**Danio rerio collagen, type VI, alpha 6 (col6a4a) [ENSDARP00000103549]**

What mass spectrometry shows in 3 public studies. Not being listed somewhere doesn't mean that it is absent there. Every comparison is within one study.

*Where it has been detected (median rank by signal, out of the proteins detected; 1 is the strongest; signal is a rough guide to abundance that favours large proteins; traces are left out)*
- larva: no. 390 of 6000 (1 study)
- atrium: no. 700 of 5300 (1 study)
- ventricle: no. 1100 of 5000 (1 study)
- embryo: no. 1700 of 7700 (1 study)